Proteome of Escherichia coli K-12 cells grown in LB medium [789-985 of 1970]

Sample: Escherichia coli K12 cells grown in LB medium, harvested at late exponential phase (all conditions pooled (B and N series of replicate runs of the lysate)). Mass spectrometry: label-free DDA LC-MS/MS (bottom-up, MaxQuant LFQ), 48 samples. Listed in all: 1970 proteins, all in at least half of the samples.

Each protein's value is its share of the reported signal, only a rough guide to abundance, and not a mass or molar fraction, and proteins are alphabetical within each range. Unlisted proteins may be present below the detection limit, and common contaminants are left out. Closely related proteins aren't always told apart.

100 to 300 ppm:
Symbol	Protein id	Protein name
atoD	P76458	Acetate CoA-transferase subunit alpha
fic	P20605	Probable protein adenylyltransferase Fic
fre	P0AEN1	NAD(P)H-flavin reductase
fruK	P0AEW9	1-phosphofructokinase
fucI	P69922	L-fucose isomerase
gdhA	P00370	NADP-specific glutamate dehydrogenase
ghrA	P75913	Glyoxylate/hydroxypyruvate reductase A
glgB	P07762	1,4-alpha-glucan branching enzyme GlgB
gloC	P75849	Hydroxyacylglutathione hydrolase GloC
gmk	P60546	Guanylate kinase
gutQ	P17115	Arabinose 5-phosphate isomerase GutQ
hflK	P0ABC7	Modulator of FtsH protease HflK
hisB	P06987	Histidine biosynthesis bifunctional protein HisB
hisG	P60757	ATP phosphoribosyltransferase
hrpA	P43329	ATP-dependent RNA helicase HrpA
hxpA	P77625	Hexitol phosphatase A
lpxA	P0A722	Acyl-[acyl-carrier-protein]--UDP-N-acetylglucosamine O-acyltransferase
mdaB	P0AEY5	NADPH:quinone oxidoreductase MdaB
metH	P13009	Methionine synthase
mnmE	P25522	tRNA modification GTPase MnmE
mukB	P22523	Chromosome partition protein MukB
napA	P33937	Periplasmic nitrate reductase
nrdR	P0A8D0	Transcriptional repressor NrdR
nudK	P37128	GDP-mannose pyrophosphatase
ppiD	P0ADY1	Periplasmic chaperone PpiD
ppk	P0A7B1	Polyphosphate kinase
ptsN	P69829	Nitrogen regulatory protein
queE	P64554	7-carboxy-7-deazaguanine synthase
rapZ	P0A894	RNase adapter protein RapZ
ribA	P0A7I7	GTP cyclohydrolase-2
ribB	P0A7J0	3,4-dihydroxy-2-butanone 4-phosphate synthase
ribD	P25539	Riboflavin biosynthesis protein RibD
rlmL	P75864	Ribosomal RNA large subunit methyltransferase K/L
rluB	P37765	Ribosomal large subunit pseudouridine synthase B
rseB	P0AFX9	Sigma-E factor regulatory protein RseB
rsmA	P06992	Ribosomal RNA small subunit methyltransferase A
rsmC	P39406	Ribosomal RNA small subunit methyltransferase C
selA	P0A821	L-seryl-tRNA(Sec) selenium transferase
tabA	P0AF96	Toxin-antitoxin biofilm protein TabA
tgt	P0A847	Queuine tRNA-ribosyltransferase
trhP	P76403	tRNA hydroxylation protein P
trpGD	P00904	Bifunctional protein TrpGD
ubiD	P0AAB4	3-octaprenyl-4-hydroxybenzoate carboxy-lyase
uvrB	P0A8F8	UvrABC system protein B
wecB	P27828	UDP-N-acetylglucosamine 2-epimerase
ycaO	P75838	Ribosomal protein S12 methylthiotransferase accessory factor YcaO
yceD	P0AB28	Large ribosomal RNA subunit accumulation protein YceD
yciE	P21363	Protein YciE
yeiP	P0A6N8	Elongation factor P-like protein
yejK	P33920	Nucleoid-associated protein YejK
yffS	P76550	Uncharacterized protein YffS
ygjR	P42599	Uncharacterized oxidoreductase YgjR
yihX	P0A8Y3	Alpha-D-glucose 1-phosphate phosphatase YihX
yjdN	P16681	Protein YjdN
yjgR	P39342	Uncharacterized protein YjgR

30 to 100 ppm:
Symbol	Accession	Description
adhP	P39451	Alcohol dehydrogenase, propanol-preferring
argE	P23908	Acetylornithine deacetylase
argH	P11447	Argininosuccinate lyase
argR	P0A6D0	Arginine repressor
aroA	P0A6D3	3-phosphoshikimate 1-carboxyvinyltransferase
aroC	P12008	Chorismate synthase
asnA	P00963	Aspartate--ammonia ligase
astC	P77581	Succinylornithine transaminase
atpF	P0ABA0	ATP synthase subunit b
azoR	P41407	FMN-dependent NADH:quinone oxidoreductase
bioD2	P0A6E9	ATP-dependent dethiobiotin synthetase BioD 2
cheA	P07363	Chemotaxis protein CheA
cheW	P0A964	Chemotaxis protein CheW
cheZ	P0A9H9	Protein phosphatase CheZ
cobB	P75960	NAD-dependent protein deacylase
codA	P25524	Cytosine deaminase
cpxP	P0AE85	Periplasmic protein CpxP
cysH	P17854	Phosphoadenosine 5'-phosphosulfate reductase
dcd	P28248	dCTP deaminase
ddlB	P07862	D-alanine--D-alanine ligase B
dmsB	P18776	Anaerobic dimethyl sulfoxide reductase chain B
dnaE	P10443	DNA polymerase III subunit alpha
dxs	P77488	1-deoxy-D-xylulose-5-phosphate synthase
fdhE	P13024	Protein FdhE
fdoG	P32176	Formate dehydrogenase-O major subunit
flgK	P33235	Flagellar hook-associated protein 1
flgL	P29744	Flagellar hook-associated protein 3
flgM	P0AEM4	Negative regulator of flagellin synthesis
fliA	P0AEM6	RNA polymerase sigma factor FliA
folA	P0ABQ4	Dihydrofolate reductase
folP	P0AC13	Dihydropteroate synthase
folX	P0AC19	Dihydroneopterin triphosphate 2'-epimerase
ftsA	P0ABH0	Cell division protein FtsA
ftsE	P0A9R7	Cell division ATP-binding protein FtsE
glgA	P0A6U8	Glycogen synthase
glnE	P30870	Bifunctional glutamine synthetase adenylyltransferase/adenylyl-removing enzyme
glpX	P0A9C9	Fructose-1,6-bisphosphatase 1 class 2
gltD	P09832	Glutamate synthase [NADPH] small chain
gmhB	P63228	D-glycero-beta-D-manno-heptose-1,7-bisphosphate 7-phosphatase
gsiB	P75797	Glutathione-binding protein GsiB
hisC	P06986	Histidinol-phosphate aminotransferase
hisD	P06988	Histidinol dehydrogenase
hlyE	P77335	Hemolysin E, chromosomal
hxpB	P77247	Hexitol phosphatase B
hyaA	P69739	Hydrogenase-1 small chain
ibpA	P0C054	Small heat shock protein IbpA
ilvC	P05793	Ketol-acid reductoisomerase (NADP(+))
iraP	P0AAN9	Anti-adapter protein IraP
ispF	P62617	2-C-methyl-D-erythritol 2,4-cyclodiphosphate synthase
ldcC	P52095	Constitutive lysine decarboxylase
leuB	P30125	3-isopropylmalate dehydrogenase
lexA	P0A7C2	LexA repressor
lpp	P69776	Major outer membrane lipoprotein Lpp
lpxD	P21645	UDP-3-O-(3-hydroxymyristoyl)glucosamine N-acyltransferase
mdtE	P37636	Multidrug resistance protein MdtE
mioC	P03817	Protein MioC
moaC	P0A738	Cyclic pyranopterin monophosphate synthase
modE	P0A9G8	DNA-binding transcriptional dual regulator ModE
mog	P0AF03	Molybdopterin adenylyltransferase
murC	P17952	UDP-N-acetylmuramate--L-alanine ligase
nadC	P30011	Nicotinate-nucleotide pyrophosphorylase [carboxylating]
nanE	P0A761	Putative N-acetylmannosamine-6-phosphate 2-epimerase
nirB	P08201	Nitrite reductase (NADH) large subunit
nnr	P31806	Bifunctional NAD(P)H-hydrate repair enzyme Nnr
nrfA	P0ABK9	Cytochrome c-552
nuoB	P0AFC7	NADH-quinone oxidoreductase subunit B
pliG	P76002	Inhibitor of g-type lysozyme
plsB	P0A7A7	Glycerol-3-phosphate acyltransferase
ppx	P0AFL6	Exopolyphosphatase
prfA	P0A7I0	Peptide chain release factor RF1
proXp-y	P64483	Multifunctional Ser/Thr-tRNA deacylase ProXp-y
pth	P0A7D1	Peptidyl-tRNA hydrolase
ptrA	P05458	Protease 3
purC	P0A7D7	Phosphoribosylaminoimidazole-succinocarboxamide synthase
purR	P0ACP7	HTH-type transcriptional repressor PurR
pxpC	P75745	5-oxoprolinase subunit C
pyrB	P0A786	Aspartate carbamoyltransferase catalytic subunit
pyrF	P08244	Orotidine 5'-phosphate decarboxylase
qorB	P39315	Quinone oxidoreductase 2
queA	P0A7F9	S-adenosylmethionine:tRNA ribosyltransferase-isomerase
rbsD	P04982	D-ribose pyranase
rbsK	P0A9J6	Ribokinase
rcnB	P64534	Nickel/cobalt homeostasis protein RcnB
rdgB	P52061	dITP/XTP pyrophosphatase
rhlE	P25888	ATP-dependent RNA helicase RhlE
rimO	P0AEI4	Ribosomal protein uS12 methylthiotransferase RimO
rluC	P0AA39	Ribosomal large subunit pseudouridine synthase C
rna	P21338	Ribonuclease I
roxA	P27431	Ribosomal protein uL16 3-hydroxylase
rpmI	P0A7Q1	Large ribosomal subunit protein bL35
rsgA	P39286	Small ribosomal subunit biogenesis GTPase RsgA
rsmB	P36929	Ribosomal RNA small subunit methyltransferase B
slt	P0AGC3	Soluble lytic murein transglycosylase
smpB	P0A832	SsrA-binding protein
sohB	P0AG14	Probable protease SohB
solA	P40874	N-methyl-L-tryptophan oxidase
speD	P0A7F6	S-adenosylmethionine decarboxylase proenzyme
speE	P09158	Polyamine aminopropyltransferase
sspB	P0AFZ3	Stringent starvation protein B
tam	P76145	Trans-aconitate 2-methyltransferase
tehB	P25397	Tellurite methyltransferase
thyA	P0A884	Thymidylate synthase
trpR	P0A881	Trp operon repressor
truD	Q57261	tRNA pseudouridine synthase D
tyrB	P04693	Aromatic-amino-acid aminotransferase
tyrR	P07604	HTH-type transcriptional regulatory protein TyrR
ubiG	P17993	Ubiquinone biosynthesis O-methyltransferase
ubiI	P25535	2-octaprenylphenol hydroxylase
ung	P12295	Uracil-DNA glycosylase
usg	P08390	USG-1 protein
uup	P43672	ATP-binding protein Uup
xseB	P0A8G9	Exodeoxyribonuclease 7 small subunit
yagE	P75682	Putative 2-dehydro-3-deoxy-D-gluconate aldolase YagE
ybaK	P0AAR3	Cys-tRNA(Pro)/Cys-tRNA(Cys) deacylase YbaK
ybcJ	P0AAS7	Putative RNA-binding protein YbcJ
ybdK	P77213	Putative glutamate--cysteine ligase 2
ybfF	P75736	Esterase YbfF
ybjP	P75818	Uncharacterized lipoprotein YbjP
ycbX	P75863	Uncharacterized protein YcbX
ycdX	P75914	Probable phosphatase YcdX
ycdY	P75915	Chaperone protein YcdY
ycgB	P29013	Uncharacterized protein YcgB
ydcF	P34209	Protein YdcF
ydhQ	P77552	Protein YdhQ
yebE	P33218	Inner membrane protein YebE
yfaY	P77808	NMN amidohydrolase-like protein YfaY
yfcH	P77775	Epimerase family protein YfcH
ygeA	P03813	Broad specificity amino-acid racemase YgeA
yggS	P67080	Pyridoxal phosphate homeostasis protein
ygiC	P0ADT5	Putative acid--amine ligase YgiC
ygiF	P30871	Inorganic triphosphatase
ygiS	Q46863	Probable deoxycholate-binding periplasmic protein YgiS
yhfA	P0ADX1	Protein YhfA
yidA	P0A8Y5	Sugar phosphatase YidA
yidB	P09996	Uncharacterized protein YidB
ymdF	P56614	Uncharacterized protein YmdF
yncE	P76116	Uncharacterized protein YncE
ynfF	P77783	Probable dimethyl sulfoxide reductase chain YnfF
yqfB	P67603	N(4)-acetylcytidine amidohydrolase
yrdA	P0A9W9	Protein YrdA
zapA	P0ADS2	Cell division protein ZapA
zapD	P36680	Cell division protein ZapD